**TCN2 (DUF4430 domain-containing protein), Gallus gallus [A0A3Q2U8Y5]**

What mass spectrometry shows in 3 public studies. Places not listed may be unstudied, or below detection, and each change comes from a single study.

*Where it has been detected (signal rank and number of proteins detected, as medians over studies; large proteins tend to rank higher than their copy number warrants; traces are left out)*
egg yolk  #54 of 110 (1 study)
midbrain  #1800 of 5800 (1 study)

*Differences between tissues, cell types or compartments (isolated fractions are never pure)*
Gallus gallus embryo cells; migrasomes (collagen) vs cell body: 2.6× higher (n=3)
Gallus gallus embryo cells; migrasomes (trypsin) vs cell body: 2.5× higher (n=2)